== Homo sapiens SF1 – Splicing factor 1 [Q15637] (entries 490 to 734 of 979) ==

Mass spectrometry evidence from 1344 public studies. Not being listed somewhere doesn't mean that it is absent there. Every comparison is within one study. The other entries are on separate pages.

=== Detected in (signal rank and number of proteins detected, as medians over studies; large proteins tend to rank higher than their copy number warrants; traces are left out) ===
- transplanted colon organoids	no. 1200 of 4700 (1 study)
- HL-60 cells	no. 1200 of 4600 (6 studies, 650 to 2500)
- mature monocyte-derived dendritic cells (Homo sapiens with human herpesvirus 1)	no. 1100 of 3800 (1 study)
- HFF-1 cells	no. 1200 of 4700 (4 studies, 980 to 1900)
- GAMG cells	no. 1500 of 7000 (2 studies, 1200 to 1700)
- ECRF24 cells	no. 1000 of 3300 (1 study)
- LGG275 astrocytoma cells	no. 1300 of 5300 (1 study)
- bone marrow	no. 1100 of 3800 (2 studies, 630 to 1600)
- bladder cancer cell lines	no. 1200 of 4900 (1 study)
- PC-3 and PC-3M cells	no. 910 of 2600 (1 study)
- HGEK-16 gingival keratinocytes (Homo sapiens with Aggregatibacter aphrophilus with Aggregatibacter actinomycetemcomitans)	no. 1000 of 3300 (1 study)
- cancer cell lines	no. 1500 of 6900 (2 studies, 1300 to 1700)
- induced neurons	no. 1400 of 5900 (5 studies, 1100 to 3600)
- placental villi	no. 1000 of 3200 (1 study)
- UPMM2 cells	no. 970 of 3000 (1 study)
- nasal epithelium ALI culture (Homo sapiens with Severe acute respiratory syndrome coronavirus 2)	no. 1200 of 4300 (1 study)
- dermal fibroblasts	no. 1300 of 5300 (10 studies, middle half 1200 to 1600)
- lung airway cells	no. 690 of 1500 (1 study)
- esophagus	no. 1000 of 3400 (3 studies, 840 to 1700)
- HFFF-TERT fibroblasts (Homo sapiens with human cytomegalovirus)	no. 1400 of 5800 (1 study)
- Hep3B2.1-7 cells	no. 1500 of 6600 (1 study)
- HBLAK cells	no. 880 of 2400 (1 study)
- 143B cells	no. 1200 of 4500 (1 study)
- monocyte-derived macrophages	no. 1300 of 5000 (8 studies, middle half 1200 to 1400)
- endothelial cells	no. 930 of 2700 (2 studies, 410 to 1500)
- colorectal cancer organoids	no. 1400 of 6200 (3 studies, 460 to 1800)
- RT-112 cells	no. 920 of 2600 (2 studies, 810 to 1000)
- HaCaT cells (Homo sapiens with Human alphaherpesvirus 1)	no. 1400 of 5800 (1 study)
- bone marrow mesenchymal stromal cells	no. 1300 of 4800 (2 studies, 1200 to 1400)
- bronchial epithelial cells (Homo sapiens with Severe acute respiratory syndrome coronavirus 2)	no. 1300 of 5400 (1 study)
- breast tumor	no. 1100 of 3700 (8 studies, middle half 980 to 1200)
- bone marrow mesenchymal progenitor cells	no. 1100 of 3500 (1 study)
- MO3.13 cells	no. 790 of 1800 (4 studies, 67 to 1000)
- Hs 766T cells	no. 900 of 2400 (2 studies, 740 to 1100)
- bronchial epithelial cells (Homo sapiens with Severe acute respiratory syndrome-related coronavirus)	no. 1400 of 5400 (1 study)
- placental villi (Homo sapiens with Zika virus)	no. 1000 of 3200 (1 study)
- mesangial cells	no. 1500 of 6800 (1 study)
- SK-OV-3 cells	no. 1100 of 3400 (6 studies, 110 to 1700)
- monocyte-derived mature dendritic cells (Homo sapiens with Human alphaherpesvirus 2)	no. 1200 of 3900 (1 study)
- foreskin fibroblasts	no. 1000 of 3000 (3 studies, 720 to 2000)
- Huh-7 Lunet cells	no. 960 of 2700 (1 study)
- patient-derived tumoroids	no. 1500 of 6600 (1 study)
- pancreatic stellate cells	no. 950 of 2600 (2 studies, 720 to 1200)
- iPSC-derived cardiac cells	no. 1500 of 6800 (1 study)
- hepatic stellate cells	no. 1500 of 6400 (1 study)
- NCH82 cells	no. 950 of 2600 (1 study)
- iPSC-derived microglia	no. 1500 of 6700 (2 studies, 970 to 2100)
- alveolar type 2 epithelial cells	no. 960 of 2600 (1 study)
- AML cells	no. 1400 of 5800 (4 studies, 580 to 1900)
- granulosa cells	no. 1300 of 4600 (3 studies, 860 to 1500)
- podocytes	no. 980 of 2700 (2 studies, 920 to 1000)
- CFPAC-1 cells	no. 880 of 2200 (2 studies, 870 to 900)
- A549-hACE2 cells	no. 1600 of 6700 (1 study)
- cortical organoids	no. 1300 of 4900 (4 studies, 910 to 2000)
- MCF7 and T47D cells	no. 1600 of 7400 (1 study)
- HGEK-16 gingival keratinocytes (Homo sapiens with Aggregatibacter actinomycetemcomitans)	no. 1100 of 3300 (1 study)
- microglia	no. 1600 of 7200 (1 study)
- HEK293T cells (Homo sapiens with Severe acute respiratory syndrome coronavirus 2)	no. 1400 of 5200 (1 study)
- MRC-5 cells	no. 1300 of 4700 (2 studies, 690 to 1900)
- KM12L4a cells	no. 1400 of 5600 (1 study)
- RD cells (Homo sapiens with Enterovirus A71)	no. 980 of 2600 (1 study)
- HBEC3-KT cells	no. 1300 of 4600 (1 study)
- LM2 cells	no. 1700 of 7400 (1 study)
- NCI-H1975 cells	no. 1400 of 5500 (2 studies, 1400 to 1500)
- A549-hACE2 cells (Homo sapiens with Severe acute respiratory syndrome coronavirus 2)	no. 1600 of 6700 (1 study)
- cartilage chondrocytes	no. 1100 of 3100 (1 study)
- adipose-derived stem cells	no. 1100 of 3100 (1 study)
- CD4+ CAR-T cells	no. 1400 of 5100 (1 study)
- H4 neuroglioma cells	no. 1200 of 3500 (1 study)
- mature monocyte-derived dendritic cells (Homo sapiens with human herpesvirus 2)	no. 1200 of 3800 (1 study)
- AGS cells	no. 1400 of 5300 (3 studies, 860 to 1500)
- HGEK-16 gingival keratinocytes (Homo sapiens with Aggregatibacter aphrophilus)	no. 1100 of 3300 (1 study)
- Burkitt lymphoma tumor	no. 1400 of 4900 (1 study)
- thyroid gland	no. 1300 of 4000 (3 studies, 940 to 1800)
- C-33 A cells	no. 730 of 1400 (1 study)
- skin fibroblasts	no. 1200 of 3900 (8 studies, middle half 950 to 1600)
- mesenchymal stem cells	no. 1400 of 4800 (4 studies, 900 to 1700)
- organotypic epidermis	no. 1600 of 6700 (1 study)
- monocyte-derived dendritic cells	no. 920 of 2100 (1 study)
- Caki-2 cells	no. 1100 of 3300 (1 study)
- blastocyst	no. 1500 of 5800 (1 study)
- motor cortex	no. 1100 of 3000 (1 study)
- Huh7 cells (Homo sapiens with Dengue virus)	no. 860 of 1800 (1 study)
- fibroblasts	no. 1500 of 5700 (6 studies, 1200 to 2100)
- glioblastoma primary cells	no. 1100 of 3200 (1 study)
- prostate cancer organoids	no. 1700 of 7100 (1 study)
- cancer-associated fibroblasts	no. 1600 of 6700 (2 studies, 1600 to 1700)
- stem cell-derived cardiomyocyte aggregates	no. 1300 of 4000 (1 study)
- MKN cells	no. 950 of 2200 (1 study)
- iPSC-derived midbrain dopaminergic neurons	no. 1700 of 6800 (2 studies, 1500 to 1800)
- iPSC-derived myoblasts	no. 1500 of 5700 (1 study)
- midbrain organoids	no. 1300 of 4400 (2 studies, 860 to 1800)
- BT-20 cells	no. 1600 of 6000 (2 studies, 1000 to 2100)
- UMRC-2 cells	no. 1000 of 2400 (1 study)
- low-density neutrophils	no. 1200 of 3200 (1 study)
- esophageal epithelium	no. 1000 of 2500 (1 study)
- ovarian clear cell carcinoma cells	no. 1600 of 6100 (1 study)
- astrocytes	no. 1300 of 4000 (3 studies, 780 to 1600)
- BEAS-2B cells	no. 1500 of 5100 (2 studies, 920 to 2000)
- SF188 cells	no. 1100 of 2800 (1 study)
- myoblasts	no. 1100 of 2700 (2 studies, 840 to 1300)
- lung	no. 1200 of 3100 (7 studies, 550 to 2700)
- HFFF2 cells (Homo sapiens with Human betaherpesvirus 5)	no. 1700 of 6800 (1 study)
- iPSC-derived midbrain progenitor cells	no. 1700 of 6700 (1 study)
- Huh7 cells (Homo sapiens with SARS coronavirus)	no. 1700 of 6500 (1 study)
- HFF-1 cells (Homo sapiens with Monkeypox virus)	no. 1200 of 3000 (1 study)
- glioma stem cells	no. 1800 of 7000 (3 studies, 1100 to 6700)
- honeycomb cyst airway	no. 1300 of 3500 (1 study)
- MUTZ-3 cells	no. 1400 of 4200 (1 study)
- bronchial epithelial cells	no. 1300 of 3700 (3 studies, 970 to 1300)
- colon mucosa	no. 1300 of 3700 (4 studies, 1100 to 1500)
- kidney tubular epithelial cells	no. 2000 of 9200 (1 study)
- ascending colon	no. 1000 of 2300 (1 study)
- jejunal mucosa	no. 1700 of 6400 (1 study)
- colorectal tumor	no. 1400 of 4000 (5 studies, 950 to 2200)
- A673 cells	no. 1600 of 5900 (2 studies, 760 to 2500)
- IMR-90 cells	no. 1900 of 7500 (1 study)
- TT cells	no. 1900 of 8100 (1 study)
- urothelial tumoroids	no. 1300 of 3800 (1 study)
- gingival epithelial cells	no. 730 of 1100 (1 study)
- tonsil	no. 1300 of 3600 (2 studies, 1200 to 1400)
- lung tumor	no. 1500 of 4700 (5 studies, 1100 to 2000)
- glomerulus	no. 940 of 1900 (1 study)
- pancreatic tumor	no. 1600 of 5100 (4 studies, 1000 to 1700)
- valve interstitial cells	no. 1900 of 7600 (1 study)
- MFM223 and MDA-MB-231 cells	no. 1800 of 6900 (1 study)
- colon	no. 1400 of 4400 (7 studies, 900 to 2800)
- cerebellum	no. 1300 of 3500 (2 studies)
- KM12C cells	no. 1800 of 6800 (1 study)
- MNT-1 cells	no. 1700 of 5800 (2 studies, 1200 to 2100)
- frontal cortex	no. 1600 of 5100 (2 studies, 1300 to 1900)
- lymph node perfusate	no. 850 of 1500 (1 study)
- colorectal adenoma	no. 1600 of 5200 (2 studies, 1200 to 2000)
- pancreatic neuroendocrine neoplasm	no. 1900 of 7000 (1 study)
- synovial membrane	no. 1900 of 7000 (1 study)
- RERF-LC-KJ cells	no. 1300 of 3300 (1 study)
- glomeruli	no. 1400 of 3800 (2 studies, 700 to 2100)
- NUGC cells	no. 1100 of 2200 (1 study)
- HD-MB03 cells	no. 1500 of 4300 (2 studies, 670 to 2300)
- cerebellar cortex	no. 880 of 1500 (1 study)
- RCC4 cells	no. 1800 of 6300 (1 study)
- colon goblet cells	no. 1900 of 6800 (1 study)
- cardiac fibroblasts	no. 1300 of 3200 (2 studies, 1200 to 1300)
- Huh7 cells (Homo sapiens with MERS coronavirus)	no. 1900 of 6900 (1 study)
- LS1034 cells	no. 2000 of 7900 (1 study)
- pancreatic ductal adenocarcinoma cells	no. 870 of 1400 (1 study)
- skin	no. 1400 of 3600 (6 studies, 570 to 2400)
- paraganglioma	no. 1300 of 3500 (1 study)
- exocrine pancreas	no. 1800 of 5800 (2 studies, 1100 to 2400)
- tumor interstitial fluid	no. 1100 of 2200 (1 study)
- adrenal gland	no. 1900 of 6900 (2 studies, 1400 to 2500)
- C1R cells	no. 1100 of 2200 (1 study)
- NCI-H838 cells	no. 1300 of 3100 (1 study)
- monocyte-derived mature dendritic cells (Homo sapiens with Human alphaherpesvirus 1)	no. 1500 of 3900 (1 study)
- myoblasts (Homo sapiens with Zika virus)	no. 1300 of 3300 (1 study)
- SNU-423 cells	no. 1900 of 6600 (1 study)
- ovarian carcinoma	no. 1600 of 4400 (1 study)
- HFFF2 cells	no. 1900 of 6700 (1 study)
- placenta	no. 1200 of 2500 (1 study)
- hepatic progenitor cells	no. 1400 of 3400 (1 study)
- gastric tumor tissue immune cells	no. 960 of 1600 (1 study)
- lung adenocarcinoma cells	no. 2000 of 7100 (2 studies, 1900 to 2200)
- differentiated SH-SY5Y cells	no. 880 of 1300 (1 study)
- circulating osteoprogenitor cells	no. 1300 of 2900 (1 study)
- lymph node	no. 1100 of 2000 (1 study)
- aortic valve	no. 1500 of 3800 (1 study)
- small airway	no. 1200 of 2600 (1 study)
- blood neutrophils	no. 1500 of 4000 (7 studies, 510 to 1900)
- urinary bladder	no. 1700 of 4600 (1 study)
- jejunal enterocytes	no. 1900 of 6200 (1 study)
- entorhinal cortex	no. 1700 of 4800 (1 study)
- SUIT-2.028 cells	no. 1000 of 1700 (1 study)
- endometrium	no. 1600 of 4000 (1 study)
- TIG-3 cells	no. 2000 of 6700 (1 study)
- hepatocyte-like cells	no. 1400 of 3300 (1 study)
- metastatic pancreatic ductal adenocarcinoma tumor	no. 2100 of 7000 (1 study)
- glioblastoma stem cells	no. 1300 of 2900 (2 studies, 1200 to 1500)
- kidney cortex	no. 1700 of 4600 (2 studies, 1500 to 1900)
- ReN-derived astrocytes	no. 1200 of 2300 (1 study)
- neutrophils	no. 1400 of 3000 (4 studies, 310 to 1800)
- MRC-5 cells (Homo sapiens with Simian adenovirus Y25 with Severe acute respiratory syndrome coronavirus 2)	no. 1900 of 5900 (1 study)
- meibomian gland carcinoma cells	no. 1600 of 3800 (1 study)
- pancreas	no. 1300 of 2600 (5 studies, 600 to 1500)
- thoracic aorta	no. 2100 of 6800 (1 study)
- lung alveoli	no. 1100 of 1700 (1 study)
- OE19 cells	no. 1500 of 3200 (1 study)
- lung microvascular endothelial cells	no. 1700 of 4600 (1 study)
- SiHa cells	no. 970 of 1400 (1 study)
- perirhinal cortex	no. 1800 of 4900 (1 study)
- kidney tubules	no. 1800 of 5000 (1 study)
- hippocampal graft (Homo sapiens with Mus musculus)	no. 2300 of 7600 (1 study)
- proximal tubular epithelial cells	no. 2100 of 6400 (1 study)
- primary hepatocytes	no. 1900 of 5400 (2 studies, 1800 to 2000)
- pancreatic tumor epithelium	no. 1500 of 3200 (1 study)
- bile duct	no. 1800 of 4600 (1 study)
- BJ fibroblasts	no. 1300 of 2500 (1 study)
- triple-negative breast cancer cells	no. 1300 of 2300 (1 study)
- carotid artery	no. 1200 of 2200 (1 study)
- CA1 region of hippocampus	no. 1900 of 5300 (1 study)
- craniopharyngioma	no. 1600 of 3600 (1 study)
- prostate tumor xenograft	no. 1000 of 1500 (1 study)
- teratoma	no. 1600 of 3400 (1 study)
- kidney tubulointerstitium	no. 2200 of 6800 (1 study)
- bronchoalveolar lavage fluid	no. 1200 of 2000 (3 studies, 610 to 1800)
- iPSC-derived dopaminergic neurons	no. 2500 of 8800 (1 study)
- glioblastoma tumor	no. 1500 of 3100 (1 study)
- pheochromocytoma cells	no. 1600 of 3600 (1 study)
- KGN cells	no. 1700 of 4100 (3 studies, 1700 to 1800)
- MKN45 cells	no. 1400 of 2400 (1 study)
- NCI-H292 cells	no. 1200 of 2000 (1 study)
- SW1710 cells	no. 1400 of 2500 (1 study)
- monocytes (Homo sapiens with Zika virus)	no. 1500 of 2800 (1 study)
- breast	no. 1400 of 2600 (5 studies, 260 to 1600)
- exocrine pancreas parenchyma	no. 1400 of 2500 (1 study)
- BT12 cells	no. 1400 of 2400 (1 study)
- subcutaneous adipose tissue	no. 2000 of 4800 (2 studies, 1700 to 2200)
- left atrium	no. 2100 of 5300 (1 study)
- myotubes	no. 1400 of 2500 (3 studies, 870 to 1400)
- skin organoid epidermis	no. 2400 of 7100 (1 study)
- iPSC-derived astrocytes (Homo sapiens with JC polyomavirus)	no. 2500 of 7600 (1 study)
- thyroid	no. 1200 of 1900 (1 study)
- HFE cells	no. 1200 of 1700 (1 study)
- right atrium	no. 2100 of 5200 (2 studies, 2000 to 2100)
- rectal cancer	no. 1800 of 4000 (1 study)
- cardiac microtissue	no. 1700 of 3300 (1 study)
- HepaRG cells	no. 1400 of 2300 (2 studies, 1300 to 1500)
- adrenal medulla	no. 1400 of 2400 (1 study)
- brain	no. 2100 of 5100 (3 studies, 1900 to 2200)
- white matter	no. 2400 of 6900 (1 study)
- heart left ventricle	no. 2100 of 5500 (3 studies, 2100 to 2400)
- fibroblastic foci	no. 1500 of 2700 (1 study)
- prostate	no. 1500 of 2500 (3 studies, 1100 to 1500)
- femoral artery	no. 1800 of 3600 (1 study)
- dental pulp stem cells	no. 1900 of 4400 (1 study)
- intrahepatic cholangiocarcinoma cell lines	no. 1500 of 2700 (1 study)
- skeletal muscle myotubes	no. 1700 of 3400 (2 studies, 1500 to 1900)
- hepatocytes	no. 1900 of 4100 (7 studies, 1800 to 2800)
- iPSC-derived macrophages	no. 2000 of 4500 (4 studies, 760 to 4500)
- OMM2.5 cells	no. 1700 of 3400 (1 study)
- white blood cells	no. 1400 of 2100 (2 studies, 370 to 2400)
- kidney	no. 1600 of 3000 (3 studies, 710 to 1900)
- KM12SM cells	no. 2500 of 6700 (1 study)
- liver	no. 2100 of 4800 (14 studies, middle half 1600 to 2600)
- differentiated neural progenitor cells	no. 2300 of 5900 (1 study)
- adipose tissue mast cells	no. 1600 of 3000 (1 study)